## Homo sapiens PRDM10 (PR domain zinc finger protein 10)

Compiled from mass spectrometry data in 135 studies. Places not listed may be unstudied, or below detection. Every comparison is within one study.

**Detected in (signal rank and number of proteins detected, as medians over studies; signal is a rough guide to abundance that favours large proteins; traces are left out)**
EGI-1 cells — no. 460 of 5800 (1 study)
ovarian tumor — no. 1300 of 8900 (1 study)
HEL cells — no. 1000 of 5500 (1 study)
T-REx-293 cells — no. 1400 of 8900 (1 study)
colorectal tumor — no. 1600 of 10000 (1 study)
prostate cancer cells — no. 1800 of 9600 (1 study)
LS1034 cells — no. 1700 of 7900 (1 study)
adrenal gland — no. 2100 of 6300 (1 study)
OCI-Ly1 cells — no. 2500 of 7900 (1 study)
KM12C cells — no. 2600 of 6800 (1 study)
pancreatic cancer cells — no. 2700 of 7000 (2 studies, 370 to 5000)
SW620 cells — no. 2600 of 6800 (1 study)
D283 Med cells — no. 3100 of 9600 (1 study)
Merkel cell carcinoma xenograft tumor (Homo sapiens with Mus musculus) — no. 3300 of 11000 (1 study)
Ramos cells — no. 2400 of 5500 (4 studies, 2000 to 3400)
HMC3 cells — no. 3000 of 8100 (2 studies, 1600 to 4500)
prostate cancer organoids — no. 2900 of 7100 (1 study)
KM12 cells — no. 3200 of 6700 (1 study)
Purkinje cells — no. 2300 of 3400 (1 study)
KM12SM cells — no. 3400 of 6700 (1 study)
NALM-6 cells — no. 3800 of 8100 (1 study)
U2OS cells — no. 4000 of 8700 (3 studies, 1200 to 6100)
CD4+ T cells — no. 3800 of 7700 (2 studies, 2800 to 4700)
SW480 cells — no. 3600 of 6900 (1 study)
A375 cells — no. 3900 of 7900 (2 studies, 1500 to 6200)
VCaP cells — no. 3500 of 6300 (2 studies, 3100 to 4000)
iPSC-derived neural cells — no. 4100 of 8300 (1 study)
iPSC-derived dopaminergic neurons — no. 4200 of 8800 (1 study)
LS180 cells — no. 4900 of 11000 (1 study)
iPSC-derived cardiomyocytes — no. 5000 of 11000 (1 study)
SUM159PT cells — no. 3800 of 6400 (1 study)
LP-1 cells — no. 4300 of 8100 (1 study)
MOLM-13 cells — no. 3900 of 6600 (2 studies, 2300 to 5400)
cerebral organoids — no. 4000 of 6800 (3 studies, 3100 to 4600)
neurons — no. 3600 of 5800 (1 study)
THP-1 cells — no. 3800 of 6000 (3 studies, 3200 to 4200)
skin tumor — no. 4000 of 6500 (1 study)
Flp-In T-REx 293 cells — no. 4600 of 8300 (1 study)
double-positive cells — no. 3800 of 5800 (1 study)
embryoid bodies — no. 5000 of 9500 (1 study)
induced pluripotent stem cells — no. 4800 of 8800 (4 studies, 3400 to 5200)
HEK293T cells — no. 4500 of 7600 (7 studies, 3300 to 6800)
BT-20 cells — no. 4700 of 8100 (1 study)
SH-SY5Y cells — no. 5000 of 9400 (4 studies, 4300 to 5500)
A549 cells — no. 4900 of 8700 (2 studies, 3300 to 6500)
T-ALL cells — no. 4600 of 7500 (1 study)
OPM-2 cells — no. 4800 of 8100 (1 study)
2-cell embryo — no. 4200 of 6100 (1 study)
N/TERT-1 keratinocytes — no. 4500 of 6900 (1 study)
QBI-293 cells — no. 4600 of 7000 (1 study)
Jurkat cells — no. 5000 of 8400 (3 studies, 4200 to 5200)
SK-MEL-28 cells — no. 5700 of 11000 (1 study)
head and neck squamous cell carcinoma tumor — no. 5400 of 9200 (1 study)
MCF7 cells — no. 5000 of 7900 (4 studies, 2800 to 5400)
Mast97 cells — no. 5300 of 8700 (1 study)
LM2 cells — no. 4800 of 7100 (1 study)
MDA-MB-468 cells — no. 5900 of 11000 (1 study)
MAST109 cells — no. 5300 of 8700 (1 study)
K562 cells — no. 5100 of 7900 (4 studies, 4800 to 5500)
HCT116 cells — no. 5400 of 8700 (5 studies, 3300 to 6200)
SU.86.86 cells — no. 5100 of 7900 (1 study)
Huh7 cells — no. 5700 of 9800 (3 studies, 3200 to 6200)
HAP1 cells — no. 5300 of 8200 (2 studies, 4500 to 6000)
PANC-1 cells — no. 5400 of 8600 (1 study)
RC-K8 cells — no. 5200 of 7800 (1 study)
KCNR cells — no. 5500 of 8700 (1 study)
1321N1 cells — no. 6300 of 11000 (1 study)
HEK293 cells — no. 5700 of 9000 (6 studies, 4300 to 6300)
MDA-MB-231 cells — no. 5900 of 9500 (2 studies, 5300 to 6600)
HT-1080 cells — no. 5600 of 8500 (2 studies, 5500 to 5700)
lentoid bodies — no. 5700 of 8700 (1 study)
NCI-H929 cells — no. 5600 of 8500 (1 study)
DLD-1 cells — no. 5900 of 9300 (2 studies, 5800 to 6000)
A549 cells (Homo sapiens with Influenza A virus) — no. 5700 of 8600 (1 study)
HEK293 Flp-In cells — no. 5700 of 8400 (1 study)
HT-29 cells — no. 6100 of 9400 (2 studies, 5400 to 6700)
JJN-3 cells — no. 5800 of 8400 (1 study)
SNU-C5 cells (Homo sapiens with Escherichia coli) — no. 6100 of 9100 (1 study)
iPSC-derived macrophages — no. 6100 of 9100 (1 study)
IMR-90 cells — no. 6000 of 8800 (1 study)
PSN1 cells — no. 6200 of 8900 (1 study)

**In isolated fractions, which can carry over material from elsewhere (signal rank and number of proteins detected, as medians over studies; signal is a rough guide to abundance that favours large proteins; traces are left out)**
LS1034 cells, culture medium — no. 790 of 5700 (1 study)

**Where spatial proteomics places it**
nucleus — NCI-H1568 cells, NCI-H1975 cells, NCI-H2009 cells, NCI-H727 cells, HEK293 cells
high-density nucleosol, including ribosome — MCF7 cells, U251 cells

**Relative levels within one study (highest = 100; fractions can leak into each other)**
BT-20 cells 100, CAL-51 cells 82, MCF7 cells 78, T47D cells 71, down to MDA-MB-157 cells 47
NALM-6 cells 100, MN-60 cells 95, LC4-1 cells 80, NALL-1 cells 77, down to BE-13 cells 46
HepG2 cells 100, A549 cells 3, HEK293 cells 2, LNCaP cells 1, down to RKO cells 1
fractions of neural stem cells: nucleus 100, whole 15, cytosol 10
fractions of HEK293T cells: microsomes 100, whole 58, REEP5-positive ER membrane vesicles 44

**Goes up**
human HT-29 colorectal adenocarcinoma cells | 25 µM mitragynine (24 h) vs DMSO vehicle | 1.6-fold (n=5)
human HT-29 colorectal adenocarcinoma cells | 50 µM mitragynine (24 h) vs DMSO vehicle | 2.3-fold (n=5)
human induced pluripotent stem cells 201B7 vs human dermal fibroblasts HDF1388 in culture | iPSC 201B7 vs parental dermal fibroblasts | 6.3-fold (n=3)
human Ff-I01 iPSCs differentiated into hepatocyte-like cells in 2D culture | day 7 of differentiation vs day 0 iPSCs | 2-fold (n=3)
human Ff-I01 iPSCs differentiated into hepatocyte-like cells in 2D culture | day 9 of differentiation vs day 0 iPSCs | 1.7-fold (n=3)
human Ff-I01 iPSCs differentiated into hepatocyte-like cells in 2D culture | day 11 of differentiation vs day 0 iPSCs | 1.8-fold (n=3)
early-stage non-small cell lung cancer tumours | large cell neuroendocrine carcinoma vs adenocarcinoma | 1.4-fold (n=10)

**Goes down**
BRAF-inhibitor-resistant human A375R melanoma cells selected with PLX4032 vs human A375 melanoma cells | BRAF-inhibitor-resistant A375R vs parental A375, both DMSO-treated | 1.8-fold (n=4)
human A549 lung epithelial cells carrying an ISG15-promoter Renilla reporter (AIR cells) | IFN-beta deltaS13 10x vs mock | 2.2-fold (n=3)
primary B cells isolated from human peripheral blood and cultured | EBV infection (2 days) vs uninfected | 1.3-fold (n=3)
primary B cells isolated from human peripheral blood and cultured | EBV infection (4 days) vs uninfected | 1.4-fold (n=3)
primary B cells isolated from human peripheral blood and cultured | EBV infection (7 days) vs uninfected | 1.4-fold (n=3)
primary B cells isolated from human peripheral blood and cultured | EBV infection (14 days) vs uninfected | 1.6-fold (n=3)
primary B cells isolated from human peripheral blood and cultured | EBV infection (28 days) vs uninfected | 1.6-fold (n=3)
human clear cell renal cell carcinoma (ccRCC) cell line cells | STBD1 siRNA knockdown vs control siRNA | 1.6-fold (n=3)
patient-derived GNS166 glioma stem cells cultured as adherent neural stem cell cultures | 5 µM FRB44 vs untreated | 2-fold (n=4)
patient-derived GNS166 glioma stem cells cultured as adherent neural stem cell cultures | 5 µM FRB56 vs untreated | 2.1-fold (n=4)
human HEK293T cells | MG132 vs DMSO in complete medium | 1.7-fold (n=4)
NP-40-insoluble fraction of human IMR90 lung fibroblasts | replicative senescent vs proliferative, both ATP-supplemented | 1.6-fold (n=4)
proliferative early-passage human IMR90 lung fibroblasts | Inflachromene (5 days) vs untreated | 1.9-fold (n=3)
H9 human embryonic stem cells differentiating into induced neurons by NGN2 induction | day 1 vs day 0 of neuronal differentiation | 1.3-fold (n=2)
H9 human embryonic stem cells differentiating into induced neurons by NGN2 induction | day 2 vs day 0 of neuronal differentiation | 1.5-fold (n=2)
H9 human embryonic stem cells differentiating into induced neurons by NGN2 induction | day 4 vs day 0 of neuronal differentiation | 1.5-fold (n=2)
H9 human embryonic stem cells differentiating into induced neurons by NGN2 induction | day 6 vs day 0 of neuronal differentiation | 1.4-fold (n=2); this study has 3 more such comparisons
human iPSC-derived endothelial cells vs human induced pluripotent stem cells | iPSC-derived endothelial cells (day 21) vs undifferentiated iPSCs | 3.4-fold (n=3)
human KOLF2.1J iPSCs differentiated into neurons in culture | day 14 of neuronal differentiation vs undifferentiated iPSCs | 1.5-fold (n=5)
human KOLF2.1J iPSCs differentiated into neurons in culture | day 21 of neuronal differentiation vs undifferentiated iPSCs | 1.6-fold (n=5)
human KOLF2.1J iPSCs differentiated into neurons in culture | day 28 of neuronal differentiation vs undifferentiated iPSCs | 3-fold (n=5)
human NGN3-inducible iPSC-derived neurons (NGN3m line) differentiated in culture | day 3 vs day 0 of doxycycline-induced NGN3 differentiation | 1.5-fold (n=3)
human PANC-1 pancreatic cancer cells | RMC-7977 (168 h) vs DMSO | 1.5-fold (n=3)
human PaTu-8902 pancreatic cancer cells | 5 uM brequinar (7 days) vs DMSO | 1.5-fold (n=3)
human ReNcell neural stem cells differentiated into neurons | day 18 vs day 0 of neuronal induction, 2D culture | 2-fold (n=2)
human U2OS cells | EL133 vs DMSO | 1.7-fold (n=4)

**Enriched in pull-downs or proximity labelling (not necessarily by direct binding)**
APEX proximity-labelling streptavidin pull-downs from human HEK293 cells expressing mu-opioid receptor | EYA4-APEX vs cytosolic APEX | 8.8-fold (n=3)
His6-tagged bait pull-downs on m-IMAC columns from human MCF-7 cell lysate | His6-Max pull-down vs His6-GFP control pull-down | 4.2-fold (n=3, technical repeats)
streptavidin pull-downs from human U2OS Flp-In T-REx cells expressing TurboID fusions, induced with tetracycline for 24 h | TurboID-Δ133p53β pull-down vs TurboID alone | quantified only in Δ133p53β (n=3)

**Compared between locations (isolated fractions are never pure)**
Homo sapiens CD4+ T cells | nucleus vs cytosol, resting cells | 13-fold higher (n=3)
human HEK293T cells expressing cleavable epitope-tagged REEP5 | microsomes vs cell lysate | 1.6-fold higher (n=3)
human neural stem cells | nucleus vs whole cell input | 5.9-fold higher (n=4)
human neural stem cells | nucleus vs cytosol | 10-fold higher (n=4)

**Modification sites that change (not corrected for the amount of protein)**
S141 phosphorylation (E9PRS0): human U251 glioblastoma cells | 10 µM L41 (72 h) vs untreated | 1.6-fold higher (n=4)
S424 phosphorylation (Q9NQV6): human BL-2 Burkitt lymphoma cells | 30 min anti-IgM stimulation vs unstimulated, both with DMSO solvent | 1.6-fold lower (n=2)
S424 phosphorylation (Q9NQV6): human pluripotent stem cells differentiating into cerebral organoids | 4 days vs 0 min of differentiation | 1.7-fold higher (n=4)
S424 phosphorylation (Q9NQV6): human pluripotent stem cells differentiating into cerebral organoids | 8 days vs 0 min of differentiation | 1.4-fold higher (n=4)
S424 phosphorylation (Q9NQV6): human SU-DHL-4 cells | additional 10% serum (10 min) vs untreated | 5.3-fold higher (n=4)
T428 phosphorylation (Q9NQV6): human BL-2 Burkitt lymphoma cells | 30 min anti-IgM stimulation vs unstimulated, both with DMSO solvent | 1.6-fold lower (n=2)
T428 phosphorylation (Q9NQV6): human DLD-1 cells | 10% serum (10 min) vs untreated | 16-fold higher (n=4)
T428 phosphorylation (Q9NQV6): human HaCaT cells | 10% serum (10 min) vs untreated | 19-fold higher (n=4)
T428 phosphorylation (Q9NQV6): human ML-1 cells | 10% serum (10 min) vs untreated | 8.7-fold higher (n=4)